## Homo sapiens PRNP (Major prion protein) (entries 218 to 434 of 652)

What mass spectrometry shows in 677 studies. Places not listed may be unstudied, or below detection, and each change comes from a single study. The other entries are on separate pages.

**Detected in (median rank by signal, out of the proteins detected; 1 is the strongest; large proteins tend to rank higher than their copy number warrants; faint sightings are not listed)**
- gastric cancer cell lines	rank 3400 of 7500 (1 study)
- A549 cells (Homo sapiens with Severe acute respiratory syndrome coronavirus 2)	rank 2800 of 5200 (2 studies, 1800 to 3800)
- dental pulp stem cells	rank 2600 of 4400 (1 study)
- iPSC-derived cortical neurons	rank 2700 of 4600 (1 study)
- cardiac endothelial cells	rank 3600 of 8400 (1 study)
- pancreatic cancer cells	rank 3300 of 7000 (2 studies, 3100 to 3500)
- cultured cancer cells	rank 3600 of 8300 (1 study)
- lung adenocarcinoma cells	rank 3300 of 7100 (2 studies, 2700 to 4000)
- A549-hACE2 cells (Homo sapiens with Severe acute respiratory syndrome coronavirus 2)	rank 3300 of 6700 (1 study)
- skin-derived mast cells	rank 2600 of 4100 (1 study)
- PEO1 cells	rank 3200 of 6300 (1 study)
- bone marrow stromal stem cells	rank 2400 of 3700 (1 study)
- EGI-1 cells	rank 3100 of 5800 (1 study)
- kidney endothelial cells	rank 3700 of 8500 (1 study)
- temporal artery	rank 2600 of 4200 (1 study)
- lung endothelial cells	rank 3800 of 8500 (1 study)
- brain endothelial cells	rank 3800 of 8500 (1 study)
- PANC-1 cells	rank 3500 of 7200 (4 studies, 2000 to 5000)
- UM-UC-3 cells	rank 3000 of 5200 (1 study)
- skin	rank 2800 of 4700 (3 studies, 2000 to 3000)
- epidermis of skin equivalent	rank 2500 of 3700 (1 study)
- iPSC-derived astrocytes	rank 3400 of 6900 (2 studies, 3300 to 3500)
- patient-derived tumoroids	rank 3400 of 6600 (1 study)
- pericytes (Homo sapiens with Severe acute respiratory syndrome coronavirus 2)	rank 3300 of 6500 (1 study)
- meibomian gland carcinoma cells	rank 2500 of 3800 (1 study)
- proximal tubular epithelial cells	rank 3300 of 6400 (1 study)
- A549 cells (Homo sapiens with Simian adenovirus Y25 with Severe acute respiratory syndrome coronavirus 2)	rank 3300 of 6400 (1 study)
- cultured adipocytes	rank 3200 of 6000 (1 study)
- pancreatic islets	rank 2800 of 4700 (3 studies, 2100 to 3300)
- A549-hACE2 cells	rank 3400 of 6700 (1 study)
- peripheral blood mononuclear cells	rank 3300 of 6300 (3 studies, 1200 to 3300)
- HaCaT cells (Homo sapiens with Human alphaherpesvirus 1)	rank 3200 of 5800 (1 study)
- OV231 cells	rank 3600 of 7200 (1 study)
- MM.1S cells	rank 3300 of 6100 (4 studies, 2300 to 5700)
- PSN1 cells	rank 4000 of 8900 (1 study)
- HFFF2 cells (Homo sapiens with Human betaherpesvirus 5)	rank 3500 of 6800 (1 study)
- pericytes	rank 3400 of 6500 (1 study)
- SK-OV-3 cells	rank 3000 of 4900 (2 studies, 2600 to 3300)
- medulloblastoma	rank 3700 of 7700 (2 studies, 2900 to 4600)
- K029A cells	rank 3400 of 6300 (1 study)
- synovial membrane	rank 3600 of 7000 (1 study)
- GP2d cells	rank 3400 of 6200 (1 study)
- melanoma	rank 3700 of 7300 (3 studies, 2100 to 4800)
- jejunal mucosa	rank 3500 of 6400 (1 study)
- HUVEC	rank 4100 of 8900 (2 studies, 4000 to 4200)
- KYSE-270 cells	rank 3900 of 8300 (1 study)
- iPSC-derived macrophages	rank 4200 of 9100 (1 study)
- fibroblasts (Homo sapiens with Murine respirovirus)	rank 3700 of 7300 (1 study)
- T24 cells	rank 3300 of 5700 (3 studies, 1800 to 4500)
- stem cell-derived islets	rank 3000 of 4700 (1 study)
- iPSC-derived myoblasts	rank 3300 of 5700 (1 study)
- BE(2)-C cells	rank 3800 of 7400 (1 study)
- LS174T cells	rank 3400 of 6000 (1 study)
- HPNE cells	rank 3100 of 4900 (1 study)
- right atrium	rank 3200 of 5200 (1 study)
- cardiac organoids	rank 3600 of 6600 (1 study)
- T-REx-293 cells	rank 4200 of 8900 (1 study)
- memory T cells	rank 3300 of 5500 (1 study)
- SaOS-2 cells	rank 3800 of 7000 (1 study)
- HMC3 cells	rank 4000 of 8100 (2 studies, 3900 to 4200)
- A375 cells	rank 3500 of 6100 (11 studies, middle half 2500 to 4300)
- lung microvascular endothelial cells	rank 3100 of 4600 (1 study)
- CD8+ CAR-T cells	rank 3600 of 6400 (1 study)
- ARPE-19 cells	rank 4100 of 8300 (1 study)
- osteoblasts	rank 3800 of 7100 (1 study)
- SUM159PT cells	rank 3600 of 6400 (2 studies, 2700 to 4500)
- KM12SM cells	rank 3700 of 6700 (1 study)
- HEK293T cells	rank 3600 of 6300 (5 studies, 1200 to 6800)
- HCT116 cells	rank 3900 of 7100 (12 studies, middle half 3400 to 4500)
- NCI-H2030 cells	rank 3600 of 6200 (1 study)
- SW1990 cells	rank 3900 of 7000 (1 study)
- skeletal muscle	rank 3300 of 5100 (1 study)
- LS180 cells	rank 4800 of 11000 (1 study)
- mesenchymal stem cells	rank 3700 of 6300 (3 studies, 2100 to 5100)
- A673 cells	rank 3600 of 5900 (2 studies, 3500 to 3600)
- RPMI 8226 cells	rank 3200 of 4900 (1 study)
- NCI-H929 cells	rank 4300 of 8500 (1 study)
- CD4+ CAR-T cells	rank 3400 of 5100 (1 study)
- kidney cortex	rank 3700 of 6200 (1 study)
- RCC4 cells	rank 3800 of 6300 (1 study)
- lung tumor	rank 3900 of 6800 (2 studies, 3500 to 4400)
- tumor	rank 3800 of 6200 (1 study)
- ME-1 cells	rank 3600 of 5800 (1 study)
- induced neurons	rank 4500 of 8700 (2 studies, 4300 to 4700)
- anterior lens capsule	rank 3500 of 5500 (1 study)
- liver	rank 3700 of 6000 (2 studies, 3200 to 4200)
- EBC-1 cells	rank 4000 of 7100 (1 study)
- HMy2.C1R cells	rank 4200 of 7700 (1 study)
- metastatic pancreatic ductal adenocarcinoma tumor	rank 4000 of 7000 (1 study)
- A549 cells (Homo sapiens with Influenza B virus)	rank 3500 of 5300 (1 study)
- 1321N1 cells	rank 5000 of 11000 (1 study)
- DLD-1 cells	rank 4600 of 8900 (3 studies, 4100 to 5100)
- GSC456 glioblastoma stem cells	rank 4100 of 7000 (1 study)
- MD55A3 cells	rank 4300 of 7700 (1 study)
- LM2 cells	rank 4200 of 7400 (1 study)
- mesangial cells	rank 4000 of 6800 (1 study)
- HFF-1 cells (Homo sapiens with Human betaherpesvirus 5)	rank 3500 of 5100 (1 study)
- U-937 cells	rank 3800 of 5800 (1 study)
- RKO cells	rank 4200 of 7300 (3 studies, 3400 to 4700)
- AsPC-1 cells	rank 4100 of 6700 (1 study)
- adrenal gland	rank 3900 of 6300 (1 study)
- choroid plexus organoids	rank 4000 of 6300 (1 study)
- MCF7 cells	rank 4500 of 8300 (3 studies, 4500 to 5000)
- HEK293 cells	rank 4200 of 6900 (9 studies, middle half 3400 to 4500)
- MV4-11 cells	rank 4300 of 7400 (1 study)
- OECM-1 cells	rank 4200 of 6700 (1 study)
- ovarian tumor	rank 4500 of 7700 (2 studies, 4100 to 4900)
- HFFF-TERT fibroblasts (Homo sapiens with human cytomegalovirus)	rank 4400 of 7300 (1 study)
- exocrine pancreas	rank 4300 of 6700 (1 study)
- NB1 cells	rank 4700 of 8300 (2 studies, 4000 to 5500)
- pleura	rank 3900 of 5500 (1 study)
- liver sinusoidal endothelial cells	rank 4300 of 6800 (1 study)
- fibroblasts (Homo sapiens with human cytomegalovirus)	rank 4200 of 6600 (1 study)
- MM6 cells	rank 4100 of 5900 (1 study)
- HAP1 cells	rank 4500 of 7100 (3 studies, 4000 to 5600)
- umbilical vein endothelial cells	rank 4400 of 6700 (1 study)
- mobilized peripheral blood CD34+ cells	rank 4900 of 8300 (1 study)
- pancreatic neuroendocrine neoplasm	rank 4500 of 7000 (1 study)
- aortic endothelial cells	rank 5100 of 8600 (1 study)
- Merkel cell carcinoma xenograft tumor (Homo sapiens with Mus musculus)	rank 5700 of 11000 (1 study)
- leukemic stem/progenitor cells	rank 4900 of 7800 (1 study)
- Jurkat cells	rank 4800 of 7500 (4 studies, 4200 to 5200)
- OVCAR-8 cells	rank 4500 of 6600 (1 study)
- BT-20 cells	rank 5000 of 8100 (1 study)
- breast tumor	rank 4600 of 6700 (1 study)
- DAOY cells	rank 4700 of 7000 (1 study)
- kidney tubulointerstitium	rank 4700 of 6800 (1 study)
- LS1034 cells	rank 5000 of 7900 (1 study)
- QBI-293 cells	rank 4800 of 7000 (1 study)
- SK-N-BE(2) cells	rank 5000 of 7600 (1 study)
- HFFF-TERT fibroblasts (Homo sapiens with Human betaherpesvirus 5)	rank 5100 of 7800 (1 study)
- SH-SY5Y cells	rank 5300 of 8400 (1 study)
- LNCaP cells	rank 5100 of 7600 (2 studies, 4000 to 6100)
- iPSC-derived astrocytes (Homo sapiens with JC polyomavirus)	rank 5100 of 7600 (1 study)
- kidney tubular epithelial cells	rank 5700 of 9200 (1 study)
- H441 cells	rank 5200 of 7600 (1 study)
- JJN-3 cells	rank 5600 of 8400 (1 study)
- SNU-C5 cells (Homo sapiens with Escherichia coli)	rank 6200 of 9100 (1 study)
- colorectal tumor	rank 6900 of 10000 (1 study)

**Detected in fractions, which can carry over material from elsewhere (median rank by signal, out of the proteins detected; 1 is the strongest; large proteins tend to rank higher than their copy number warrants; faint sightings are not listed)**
- N/TERT keratinocytes, cell surface	rank 69 of 2800 (1 study)
- MDA-MB-231 cells, cell surface	rank 18 of 170 (1 study)
- colorectal cancer organoids, culture medium	rank 92 of 3700 (1 study)
- fibroblasts, culture medium	rank 56 of 1300 (1 study)
- cerebrospinal fluid, bead-enriched fraction	rank 62 of 880 (1 study)
- pancreatic stellate cells, cell surface	rank 110 of 1800 (1 study)
- MM.1S cells, cell surface	rank 140 of 2900 (1 study)
- cerebrospinal fluid, extracellular vesicles	rank 92 of 1300 (1 study)
- T128 cells, cell surface	rank 150 of 2800 (1 study)
- MIA PaCa-2 cells, cell surface	rank 100 of 1300 (1 study)
- cerebrospinal fluid, depleted of abundant proteins	rank 81 of 750 (3 studies, 55 to 210)
- prefrontal cortex, large extracellular vesicles	rank 98 of 1100 (1 study)
- brain white matter, myelin	rank 210 of 4600 (1 study)
- REH cells, cell surface	rank 160 of 2300 (1 study)
- SW480 cells, culture medium	rank 250 of 5100 (1 study)
- MIA PaCa-2 cells, culture medium	rank 190 of 2500 (3 studies, 110 to 350)
- ARPE-19 cells, early endosomes	rank 190 of 2600 (1 study)
- frontal cortex, aggregate-depleted supernatant	rank 180 of 1500 (1 study)
- J82 cells, extracellular matrix	rank 100 of 430 (1 study)
- cingulate gyrus, sarkosyl-insoluble fraction	rank 170 of 1100 (1 study)
- HL-60 cells, SMA-resistant membranes	rank 200 of 1400 (1 study)
- angular gyrus, sarkosyl-insoluble fraction	rank 340 of 4000 (1 study)
- ARPE-19 cells, extracellular vesicles	rank 240 of 1700 (1 study)
- pancreatic stellate cells, culture medium	rank 200 of 1100 (1 study)
- cerebral cortex, sarkosyl-insoluble fraction	rank 260 of 1800 (1 study)
- mesenchymal stromal cells, extracellular vesicles	rank 280 of 2200 (1 study)
- MDA-MB-231 cells, membranes	rank 400 of 4300 (1 study)
- UM-UC-3 cells, extracellular matrix	rank 160 of 650 (1 study)
- HaCaT cells, cell surface	rank 210 of 1100 (1 study)
- dermal fibroblasts, extracellular matrix	rank 240 of 1400 (1 study)
- HF-TERT fibroblasts, cell surface (Homo sapiens with human cytomegalovirus)	rank 290 of 1700 (1 study)
- angular gyrus, Sarkosyl-soluble fraction	rank 450 of 4000 (1 study)
- 786-O cells, extracellular vesicles	rank 190 of 690 (1 study)
- H1650 cells, culture medium	rank 200 of 730 (1 study)
- BxPC-3 cells, culture medium	rank 380 of 2600 (1 study)
- HS-5 cells, culture medium	rank 330 of 1900 (1 study)
- HaCaT cells, culture medium	rank 240 of 980 (2 studies, 140 to 340)
- appendix, lysosome-enriched fraction	rank 360 of 2100 (1 study)
- ARPE-19 cells, late endosomes	rank 380 of 2400 (1 study)
- PANC-1 cells, culture medium	rank 420 of 2800 (1 study)
- B-ALL cell lines, cell surface	rank 220 of 750 (1 study)
- glioblastoma cells, mitochondria-associated membranes	rank 690 of 7500 (1 study)
- foreskin fibroblasts, nucleus	rank 540 of 4500 (1 study)
- DOK cells, migrasomes	rank 390 of 2300 (1 study)
- white matter, extracellular vesicles	rank 490 of 3500 (1 study)
- hippocampus, RIPA buffer extract	rank 540 of 4200 (1 study)
- SK-N-AS cells, plasma membrane	rank 580 of 4400 (1 study)
- MCF10A cells, extracellular vesicles	rank 400 of 2100 (1 study)
- H1975 cells, culture medium	rank 310 of 1200 (1 study)
- RPE-1 cells, cell-derived extracellular matrix	rank 330 of 1200 (1 study)
- bone marrow mesenchymal stromal cells, culture medium	rank 420 of 1900 (1 study)
- WI-26 fibroblasts, culture medium	rank 420 of 2000 (1 study)
- PANC-1 cells, cell surface	rank 380 of 1400 (1 study)
- H1299 cells, nuclear inclusions	rank 600 of 3300 (1 study)
- dental pulp stem cells, culture medium	rank 510 of 2300 (1 study)
- AMO-1 cells, cell surface	rank 620 of 3400 (1 study)
- adipocytes, culture medium	rank 430 of 1600 (1 study)
- A549 cells, early endosomes (Homo sapiens with Influenza A virus)	rank 980 of 7400 (1 study)
- RS4;11 cells, cell surface	rank 590 of 2600 (1 study)
- cerebral cortex, synaptoneurosomes	rank 880 of 5400 (1 study)
- HCT116 cells, culture medium	rank 600 of 2500 (1 study)
- TOM-1 cells, cell surface	rank 600 of 2300 (1 study)
- cerebral cortex, microvessels	rank 980 of 6100 (1 study)
- IMR-90 cells, insoluble fraction	rank 1100 of 7300 (1 study)
- urine, extracellular vesicles	rank 680 of 2800 (2 studies, 630 to 730)
- COLO 205 cells, culture medium	rank 620 of 2200 (1 study)
- myotubes, culture medium	rank 660 of 2500 (1 study)
- BEL-1 cells, cell surface	rank 640 of 2300 (1 study)
- U2OS cells, mitochondrial membranes	rank 800 of 3600 (1 study)
- LS1034 cells, culture medium	rank 1000 of 5700 (1 study)
- HNSCC cell lines, culture medium	rank 740 of 3000 (1 study)
- KOPN-8 cells, cell surface	rank 630 of 2100 (1 study)
- neuroblastoma xenograft, plasma membrane	rank 890 of 4300 (1 study)
- A549 cells, late endosomes (Homo sapiens with Influenza A virus)	rank 1200 of 7200 (1 study)
- HCT116 cells, membranes	rank 860 of 3800 (1 study)
- MRC-5 cells, membranes	rank 750 of 2800 (1 study)
- MDA-MB-231 cells, culture medium	rank 790 of 3000 (1 study)
- HEK293T cells, extracellular vesicles	rank 760 of 2500 (1 study)